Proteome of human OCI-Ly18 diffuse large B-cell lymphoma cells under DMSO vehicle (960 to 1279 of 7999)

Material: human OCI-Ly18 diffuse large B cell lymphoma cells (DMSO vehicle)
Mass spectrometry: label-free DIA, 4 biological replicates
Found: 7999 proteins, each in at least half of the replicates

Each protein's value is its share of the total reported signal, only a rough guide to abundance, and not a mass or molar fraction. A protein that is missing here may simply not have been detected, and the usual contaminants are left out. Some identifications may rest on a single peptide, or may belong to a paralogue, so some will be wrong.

SMARCE1 (SWI/SNF-related matrix-associated actin-dependent regulator of chromatin subfamily E member 1): 140 ppm; PIN1 (Peptidyl-prolyl cis-trans isomerase NIMA-interacting 1): 140 ppm; NCKAP1L (Nck-associated protein 1-like): 140 ppm; CNP (2',3'-cyclic-nucleotide 3'-phosphodiesterase): 140 ppm; DYNLL1/DYNLL2 (Dynein light chain 1, cytoplasmic): 140 ppm; ACOT7 (Cytosolic acyl coenzyme A thioester hydrolase): 140 ppm; PTPN2 (Tyrosine-protein phosphatase non-receptor type 2): 140 ppm; PPP1CC (Serine/threonine-protein phosphatase PP1-gamma catalytic subunit): 140 ppm; UBTF (Nucleolar transcription factor 1): 140 ppm; AHCYL1/AHCYL2 (S-adenosylhomocysteine hydrolase-like protein 1): 140 ppm; NUP98 (Nuclear pore complex protein Nup98-Nup96): 140 ppm; NAA10/NAA11 (N-alpha-acetyltransferase 10): 140 ppm; BRI3BP (BRI3-binding protein): 140 ppm; SRRM2 (Serine/arginine repetitive matrix protein 2): 140 ppm; PDAP1 (28 kDa heat- and acid-stable phosphoprotein): 140 ppm; ATXN2L (Ataxin-2-like protein): 140 ppm; ARHGAP1 (Rho GTPase-activating protein 1): 140 ppm; HNRNPH2 (Heterogeneous nuclear ribonucleoprotein H2): 140 ppm; COX5A (Cytochrome c oxidase subunit 5A, mitochondrial): 140 ppm; SUCLG2 (Succinate--CoA ligase [GDP-forming] subunit beta, mitochondrial): 130 ppm; PSMB10 (Proteasome subunit beta type-10): 130 ppm; ANXA2/ANXA2P2 (Annexin A2): 130 ppm; MOB1B/MOB1A (MOB kinase activator 1B): 130 ppm; SNX3 (Sorting nexin-3): 130 ppm.
MAD1L1 (Mitotic spindle assembly checkpoint protein MAD1): 130 ppm; DNAJC7 (DnaJ homolog subfamily C member 7): 130 ppm; VPS29 (Vacuolar protein sorting-associated protein 29): 130 ppm; ATP5MF (ATP synthase F(0) complex subunit f, mitochondrial): 130 ppm; LSM6 (U6 snRNA-associated Sm-like protein LSm6): 130 ppm; CHMP1B (Charged multivesicular body protein 1b): 130 ppm; PSMD14 (26S proteasome non-ATPase regulatory subunit 14): 130 ppm; TEX10 (Testis-expressed protein 10): 130 ppm; DPP3 (Dipeptidyl peptidase 3): 130 ppm; CLDND1 (Claudin domain-containing protein 1): 130 ppm; NCAPG (Condensin complex subunit 3): 130 ppm; GLOD4 (Glyoxalase domain-containing protein 4): 130 ppm; SEC61B (Protein transport protein Sec61 subunit beta): 130 ppm; NUP210 (Nuclear pore membrane glycoprotein 210): 130 ppm; SART3 (Spliceosome associated factor 3, U4/U6 recycling protein): 130 ppm; UNC45A (Protein unc-45 homolog A): 130 ppm; RAB1A/RAB1B (Ras-related protein Rab-1A): 130 ppm; WBP11 (WW domain-binding protein 11): 130 ppm; DDOST (Dolichyl-diphosphooligosaccharide--protein glycosyltransferase 48 kDa subunit): 130 ppm; SELENOH (Selenoprotein H): 130 ppm; LSM8 (U6 snRNA-associated Sm-like protein LSm8): 130 ppm; HDAC2 (Histone deacetylase 2): 130 ppm; OLA1 (Obg-like ATPase 1): 130 ppm; YTHDC2 (3'-5' RNA helicase YTHDC2): 130 ppm.
XPNPEP1 (Xaa-Pro aminopeptidase 1): 130 ppm; TBC1D15 (TBC1 domain family member 15): 130 ppm; MAGOH/MAGOHB (Protein mago nashi homolog): 130 ppm; SUGP2 (SURP and G-patch domain-containing protein 2): 130 ppm; ACO2 (Aconitate hydratase, mitochondrial): 130 ppm; ADH5 (Alcohol dehydrogenase class-3): 130 ppm; HDLBP (Vigilin): 130 ppm; G6PD (Glucose-6-phosphate 1-dehydrogenase): 130 ppm; CTBP1/CTBP2 (C-terminal-binding protein 1): 130 ppm; NDUFS3 (NADH dehydrogenase [ubiquinone] iron-sulfur protein 3, mitochondrial): 130 ppm; DNAJA2 (DnaJ homolog subfamily A member 2): 130 ppm; BUD13 (BUD13 homolog): 130 ppm; YTHDC1 (YTH domain-containing protein 1): 130 ppm; TFAM (Transcription factor A, mitochondrial): 130 ppm; GALK1 (Galactokinase): 130 ppm; PRPF6 (Pre-mRNA-processing factor 6): 130 ppm; PDCD5 (Programmed cell death protein 5): 130 ppm; RNASEH2C (Ribonuclease H2 subunit C): 130 ppm; NOP2 (28S rRNA (cytosine(4447)-C(5))-methyltransferase): 130 ppm; CSNK2B (Casein kinase II subunit beta): 130 ppm; PRKAR1A (cAMP-dependent protein kinase type I-alpha regulatory subunit): 130 ppm; NUDT5 (ADP-sugar pyrophosphatase): 130 ppm; ADSS2 (Adenylosuccinate synthetase isozyme 2): 130 ppm; LIG1 (DNA ligase 1): 130 ppm.
TIMM44 (Mitochondrial import inner membrane translocase subunit TIM44): 130 ppm; PAFAH1B3 (Platelet-activating factor acetylhydrolase IB subunit alpha1): 130 ppm; AKR1A1 (Aldo-keto reductase family 1 member A1): 130 ppm; SPTLC1 (Serine palmitoyltransferase 1): 130 ppm; EIF5 (Eukaryotic translation initiation factor 5): 130 ppm; IGLL1/IGLC7 (Immunoglobulin lambda-like polypeptide 1): 130 ppm; ALKBH5 (RNA demethylase ALKBH5): 130 ppm; GLRX3 (Glutaredoxin-3): 130 ppm; PPP6C (Serine/threonine-protein phosphatase 6 catalytic subunit): 130 ppm; NDUFA12 (NADH dehydrogenase [ubiquinone] 1 alpha subcomplex subunit 12): 130 ppm; PSMG2 (Proteasome assembly chaperone 2): 130 ppm; KRAS/HRAS (GTPase KRas): 130 ppm; MVK (Mevalonate kinase): 130 ppm; B2M (Beta-2-microglobulin): 130 ppm; GRK2 (Beta-adrenergic receptor kinase 1): 120 ppm; COPG1/COPG2 (Coatomer subunit gamma-1): 120 ppm; NCAPD2 (Condensin complex subunit 1): 120 ppm; IPO7 (Importin-7): 120 ppm; PAFAH1B1 (Platelet-activating factor acetylhydrolase IB subunit beta): 120 ppm; GNAI2/GNAI3/GNAI1 (Guanine nucleotide-binding protein G(i) subunit alpha-2): 120 ppm; RNPS1 (RNA-binding protein with serine-rich domain 1): 120 ppm; SRP9 (Signal recognition particle 9 kDa protein): 120 ppm; NEK9 (Serine/threonine-protein kinase Nek9): 120 ppm; FARSA (Phenylalanine--tRNA ligase alpha subunit): 120 ppm.
DIABLO (Diablo IAP-binding mitochondrial protein): 120 ppm; CALM1/CALM2/CALM3 (Calmodulin-1): 120 ppm; GALNT2 (Polypeptide N-acetylgalactosaminyltransferase 2): 120 ppm; RPF2 (Ribosome production factor 2 homolog): 120 ppm; ATRX (Transcriptional regulator ATRX): 120 ppm; NUCKS1 (Nuclear ubiquitous casein and cyclin-dependent kinase substrate 1): 120 ppm; SEC61A1 (Protein transport protein Sec61 subunit alpha isoform 1): 120 ppm; RIC8A (Chaperone Ric-8A): 120 ppm; BLOC1S5 (Biogenesis of lysosome-related organelles complex 1 subunit 5): 120 ppm; XRN2 (5'-3' exoribonuclease 2): 120 ppm; RAB8A/RAB1A/RAB8B/… (Ras-related protein Rab-8A): 120 ppm; IFI16/PYHIN1 (Gamma-interferon-inducible protein 16): 120 ppm; TUBG1/TUBG2 (Tubulin gamma-1 chain): 120 ppm; GOT1 (Aspartate aminotransferase, cytoplasmic): 120 ppm; ATP6V1B2 (V-type proton ATPase subunit B, brain isoform): 120 ppm; MAP4 (Microtubule-associated protein 4): 120 ppm; ISG15 (Ubiquitin-like protein ISG15): 120 ppm; NUSAP1 (Nucleolar and spindle-associated protein 1): 120 ppm; HMGN5 (High mobility group nucleosome-binding domain-containing protein 5): 120 ppm; PCMT1 (Protein-L-isoaspartate(D-aspartate) O-methyltransferase): 120 ppm; DDX24 (ATP-dependent RNA helicase DDX24): 120 ppm; PHF6 (PHD finger protein 6): 120 ppm; FARSB (Phenylalanine--tRNA ligase beta subunit): 120 ppm; UBE2V2/UBE2V1 (Ubiquitin-conjugating enzyme E2 variant 2): 120 ppm.
LONP1 (Lon protease homolog, mitochondrial): 120 ppm; RAD50 (DNA repair protein RAD50): 120 ppm; TBCA (Tubulin-specific chaperone A): 120 ppm; RBM25 (RNA-binding protein 25): 120 ppm; PDCD11 (Protein RRP5 homolog): 120 ppm; SCAF4 (SR-related and CTD-associated factor 4): 120 ppm; IST1 (IST1 homolog): 120 ppm; SEPTIN6 (Septin-6): 120 ppm; VPS35 (Vacuolar protein sorting-associated protein 35): 120 ppm; GM2A (Ganglioside GM2 activator): 120 ppm; NHP2 (H/ACA ribonucleoprotein complex subunit 2): 120 ppm; PPP4R3A/PPP4R3B (Serine/threonine-protein phosphatase 4 regulatory subunit 3A): 120 ppm; AIP (AH receptor-interacting protein): 120 ppm; CD47 (Leukocyte surface antigen CD47): 120 ppm; NCBP2 (Nuclear cap-binding protein subunit 2): 120 ppm; OXCT1 (Succinyl-CoA:3-ketoacid coenzyme A transferase 1, mitochondrial): 120 ppm; CD38 (ADP-ribosyl cyclase/cyclic ADP-ribose hydrolase 1): 120 ppm; UTP18 (U3 small nucleolar RNA-associated protein 18 homolog): 120 ppm; THOP1 (Thimet oligopeptidase): 120 ppm; CMPK1 (UMP-CMP kinase): 120 ppm; AKAP12 (A-kinase anchor protein 12): 120 ppm; SPCS3 (Signal peptidase complex subunit 3): 120 ppm; RBM17 (Splicing factor 45): 110 ppm; SUMO1 (Small ubiquitin-related modifier 1): 110 ppm.
EP400 (E1A-binding protein p400): 110 ppm; CNOT1 (CCR4-NOT transcription complex subunit 1): 110 ppm; RPN2 (Dolichyl-diphosphooligosaccharide--protein glycosyltransferase subunit 2): 110 ppm; GAR1 (H/ACA ribonucleoprotein complex subunit 1): 110 ppm; EIF4G2 (Eukaryotic translation initiation factor 4 gamma 2): 110 ppm; NUP62 (Nuclear pore glycoprotein p62): 110 ppm; RABL6 (Rab-like protein 6): 110 ppm; ETF1 (Eukaryotic peptide chain release factor subunit 1): 110 ppm; SEC22B (Vesicle-trafficking protein SEC22b): 110 ppm; THUMPD1 (THUMP domain-containing protein 1): 110 ppm; SNRPD2 (Small nuclear ribonucleoprotein Sm D2): 110 ppm; HEATR3 (HEAT repeat-containing protein 3): 110 ppm; NUP50 (Nuclear pore complex protein Nup50): 110 ppm; MARCKSL1 (MARCKS-related protein): 110 ppm; DOCK2 (Dedicator of cytokinesis protein 2): 110 ppm; RB1 (Retinoblastoma-associated protein): 110 ppm; IGF2BP3 (Insulin-like growth factor 2 mRNA-binding protein 3): 110 ppm; ATF1/CREB1 (Cyclic AMP-dependent transcription factor ATF-1): 110 ppm; PRKACA/PRKACB/PRKACG (cAMP-dependent protein kinase catalytic subunit alpha): 110 ppm; NUP54 (Nucleoporin p54): 110 ppm; SMS (Spermine synthase): 110 ppm; PRPF4 (U4/U6 small nuclear ribonucleoprotein Prp4): 110 ppm; UBQLN4/UBQLN1 (Ubiquilin-4): 110 ppm; PITRM1 (Presequence protease, mitochondrial): 110 ppm.
DYNC1LI1 (Cytoplasmic dynein 1 light intermediate chain 1): 110 ppm; STK4/STK3 (Serine/threonine-protein kinase 4): 110 ppm; HMGCS1 (Hydroxymethylglutaryl-CoA synthase, cytoplasmic): 110 ppm; ACIN1 (Apoptotic chromatin condensation inducer in the nucleus): 110 ppm; ILK (Scaffold protein ILK): 110 ppm; GATD3 (Glutamine amidotransferase-like class 1 domain-containing protein 3, mitochondrial): 110 ppm; PDHB (Pyruvate dehydrogenase E1 component subunit beta, mitochondrial): 110 ppm; DHCR24 (Delta(24)-sterol reductase): 110 ppm; CRIP1 (Cysteine-rich protein 1): 110 ppm; BPNT1 (3'(2'),5'-bisphosphate nucleotidase 1): 110 ppm; NDUFB11 (NADH dehydrogenase [ubiquinone] 1 beta subcomplex subunit 11, mitochondrial): 110 ppm; NDUFS6 (NADH dehydrogenase [ubiquinone] iron-sulfur protein 6, mitochondrial): 110 ppm; HPRT1 (Hypoxanthine-guanine phosphoribosyltransferase): 110 ppm; PLIN3 (Perilipin-3): 110 ppm; FAM107B (Protein FAM107B): 110 ppm; HNRNPCL3/HNRNPCL1/HNRNPCL4 (Heterogeneous nuclear ribonucleoprotein C-like 3): 110 ppm; DDX23 (Probable ATP-dependent RNA helicase DDX23): 110 ppm; WASF2 (Actin-binding protein WASF2): 110 ppm; TMED2 (Transmembrane emp24 domain-containing protein 2): 110 ppm; SF3B4 (Splicing factor 3B subunit 4): 110 ppm; AP2M1 (AP-2 complex subunit mu): 110 ppm; PNPT1 (Polyribonucleotide nucleotidyltransferase 1, mitochondrial): 110 ppm; PDCD10 (Programmed cell death protein 10): 110 ppm; PUF60 (Poly(U)-binding-splicing factor PUF60): 110 ppm.
PAIP2 (Polyadenylate-binding protein-interacting protein 2): 110 ppm; ATP5MJ (ATP synthase F(0) complex subunit j, mitochondrial): 110 ppm; BOP1 (Ribosome biogenesis protein BOP1): 110 ppm; NCBP1 (Nuclear cap-binding protein subunit 1): 110 ppm; CHMP1A (Charged multivesicular body protein 1a): 110 ppm; KIF11 (Kinesin-like protein KIF11): 110 ppm; GRSF1 (G-rich sequence factor 1): 110 ppm; PMPCB (Mitochondrial-processing peptidase subunit beta): 110 ppm; LRRC47 (Leucine-rich repeat-containing protein 47): 110 ppm; GOLPH3 (Golgi phosphoprotein 3): 110 ppm; GTPBP4 (GTP-binding protein 4): 110 ppm; TUBB2A/TUBB2B (Tubulin beta-2A chain): 110 ppm; UQCR10 (Cytochrome b-c1 complex subunit 9): 110 ppm; REPS1 (RalBP1-associated Eps domain-containing protein 1): 110 ppm; GORASP2 (Golgi reassembly-stacking protein 2): 110 ppm; COX5B (Cytochrome c oxidase subunit 5B, mitochondrial): 110 ppm; MTAP (S-methyl-5'-thioadenosine phosphorylase): 100 ppm; U2SURP (U2 snRNP-associated SURP motif-containing protein): 100 ppm; NUDCD2 (NudC domain-containing protein 2): 100 ppm; BLTP2 (Bridge-like lipid transfer protein family member 2): 100 ppm; WDR17 (WD repeat-containing protein 17): 100 ppm; RAB6A (Ras-related protein Rab-6A): 100 ppm; HSPA14 (Heat shock 70 kDa protein 14): 100 ppm; UTP6 (U3 small nucleolar RNA-associated protein 6 homolog): 100 ppm.
YTHDF2 (YTH domain-containing family protein 2): 100 ppm; HDHD5 (Haloacid dehalogenase-like hydrolase domain-containing 5): 100 ppm; JCHAIN (Immunoglobulin J chain): 100 ppm; RPL36AL (Ribosomal protein eL42-like): 100 ppm; PMPCA (Mitochondrial-processing peptidase subunit alpha): 100 ppm; CSNK2A2 (Casein kinase II subunit alpha'): 100 ppm; SEC23B (Protein transport protein Sec23B): 100 ppm; FRG1 (Protein FRG1): 100 ppm; SLC7A5 (Large neutral amino acids transporter small subunit 1): 100 ppm; HUWE1 (E3 ubiquitin-protein ligase HUWE1): 100 ppm; SCO1 (Protein SCO1 homolog, mitochondrial): 100 ppm; ARL6IP1 (ADP-ribosylation factor-like protein 6-interacting protein 1): 100 ppm; DCK (Deoxycytidine kinase): 100 ppm; IPO9 (Importin-9): 100 ppm; TRMT10C (tRNA methyltransferase 10 homolog C): 100 ppm; CLUH (Clustered mitochondria protein homolog): 100 ppm; SYNJ2BP (Synaptojanin-2-binding protein): 100 ppm; DENR (Density-regulated protein): 100 ppm; CRKL (Crk-like protein): 100 ppm; FN3KRP (Ketosamine-3-kinase): 100 ppm; SMAD2 (Mothers against decapentaplegic homolog 2): 100 ppm; CAT (Catalase): 100 ppm; DBNL (Drebrin-like protein): 100 ppm; MARCKS (Myristoylated alanine-rich C-kinase substrate): 100 ppm.
NSUN2 (RNA cytosine C(5)-methyltransferase NSUN2): 100 ppm; ABCB6 (ATP-binding cassette sub-family B member 6): 100 ppm; ESYT1 (Extended synaptotagmin-1): 100 ppm; SMARCD2 (SWI/SNF-related matrix-associated actin-dependent regulator of chromatin subfamily D member 2): 100 ppm; TBCB (Tubulin-folding cofactor B): 100 ppm; MRTO4 (mRNA turnover protein 4 homolog): 100 ppm; RRP12 (RRP12-like protein): 100 ppm; ACD (Adrenocortical dysplasia protein homolog): 100 ppm; HAUS7 (HAUS augmin-like complex subunit 7): 100 ppm; OXSR1 (Serine/threonine-protein kinase OSR1): 100 ppm; ARHGEF2 (Rho guanine nucleotide exchange factor 2): 100 ppm; ZNF24 (Zinc finger protein 24): 100 ppm; TMEM205 (Transmembrane protein 205): 100 ppm; NCAPH (Condensin complex subunit 2): 100 ppm; RPA3 (Replication protein A 14 kDa subunit): 100 ppm; USO1 (General vesicular transport factor p115): 100 ppm; ABCF1 (ATP-binding cassette sub-family F member 1): 99 ppm; ADNP (Activity-dependent neuroprotector homeobox protein): 99 ppm; ILKAP (Integrin-linked kinase-associated serine/threonine phosphatase 2C): 99 ppm; RRP1 (Ribosomal RNA processing protein 1 homolog A): 99 ppm; ATP6V1A (V-type proton ATPase catalytic subunit A): 99 ppm; PRRC2C/PRRC2A/PRRC2B (Protein PRRC2C): 99 ppm; MRPL28 (Large ribosomal subunit protein bL28m): 99 ppm; DTNA/DTNB (Dystrobrevin alpha): 99 ppm.
TMED8 (Protein TMED8): 99 ppm; HP1BP3 (Heterochromatin protein 1-binding protein 3): 99 ppm; RFC4 (Replication factor C subunit 4): 98 ppm; TPD52L2 (Tumor protein D54): 98 ppm; NOL11 (Nucleolar protein 11): 98 ppm; PRPF3 (U4/U6 small nuclear ribonucleoprotein Prp3): 98 ppm; NELFA (Negative elongation factor A): 98 ppm; NHERF1 (Na(+)/H(+) exchange regulatory cofactor NHE-RF1): 98 ppm; NEDD8 (Ubiquitin-like protein NEDD8): 98 ppm; GRPEL1 (GrpE protein homolog 1, mitochondrial): 97 ppm; COPS4 (COP9 signalosome complex subunit 4): 97 ppm; RBM27 (RNA-binding protein 27): 97 ppm; YEATS2 (YEATS domain-containing protein 2): 97 ppm; DGKA (Diacylglycerol kinase alpha): 97 ppm; SRP72 (Signal recognition particle subunit SRP72): 97 ppm; SCAF11 (Protein SCAF11): 97 ppm; FLNA (Filamin-A): 97 ppm; CCDC47 (PAT complex subunit CCDC47): 96 ppm; APEH (Acylamino-acid-releasing enzyme): 96 ppm; AIMP1 (Aminoacyl tRNA synthase complex-interacting multifunctional protein 1): 96 ppm; BAZ1B (Tyrosine-protein kinase BAZ1B): 96 ppm; BRIX1 (Ribosome biogenesis protein BRX1 homolog): 96 ppm; RNMT (mRNA cap guanine-N(7) methyltransferase): 96 ppm; RAP1B (Ras-related protein Rap-1b): 96 ppm.
COPS3 (COP9 signalosome complex subunit 3): 96 ppm; POLDIP3 (Polymerase delta-interacting protein 3): 96 ppm; MRPS28 (Small ribosomal subunit protein bS1m): 96 ppm; ASNS (Asparagine synthetase [glutamine-hydrolyzing]): 95 ppm; RRS1 (Ribosome biogenesis regulatory protein homolog): 95 ppm; MRPL9 (Large ribosomal subunit protein bL9m): 95 ppm; MAP2K2/MAP2K1 (Dual specificity mitogen-activated protein kinase kinase 2): 95 ppm; PTPN11 (Tyrosine-protein phosphatase non-receptor type 11): 95 ppm; DNAJC9 (DnaJ homolog subfamily C member 9): 95 ppm; POLR2H (DNA-directed RNA polymerases I, II, and III subunit RPABC3): 95 ppm; COPS2 (COP9 signalosome complex subunit 2): 95 ppm; DNAJB1 (DnaJ homolog subfamily B member 1): 95 ppm; KDM3B (Lysine-specific demethylase 3B): 94 ppm; MTREX (Exosome RNA helicase MTR4): 94 ppm; ADRM1 (Proteasomal ubiquitin receptor ADRM1): 94 ppm; PDS5B (Sister chromatid cohesion protein PDS5 homolog B): 94 ppm; NDUFA13 (NADH dehydrogenase [ubiquinone] 1 alpha subcomplex subunit 13): 94 ppm; MCCC1 (Methylcrotonoyl-CoA carboxylase subunit alpha, mitochondrial): 94 ppm; SMCHD1 (Structural maintenance of chromosomes flexible hinge domain-containing protein 1): 94 ppm; HSD17B4 (Peroxisomal multifunctional enzyme type 2): 94 ppm; PRPF40A (Pre-mRNA-processing factor 40 homolog A): 94 ppm; MTOR (Serine/threonine-protein kinase mTOR): 94 ppm; ATP2C1 (Calcium-transporting ATPase type 2C member 1): 94 ppm; HSD17B12 (Very-long-chain 3-oxoacyl-CoA reductase): 94 ppm.
RALA (Ras-related protein Ral-A): 94 ppm; KTN1 (Kinectin): 94 ppm; SWAP70 (Switch-associated protein 70): 94 ppm; UTP14A (U3 small nucleolar RNA-associated protein 14 homolog A): 93 ppm; NIP7 (60S ribosome subunit biogenesis protein NIP7 homolog): 93 ppm; MT-ATP6 (ATP synthase F(0) complex subunit a): 93 ppm; VTA1 (Vacuolar protein sorting-associated protein VTA1 homolog): 93 ppm; TRMT112 (Multifunctional methyltransferase subunit TRM112-like protein): 93 ppm.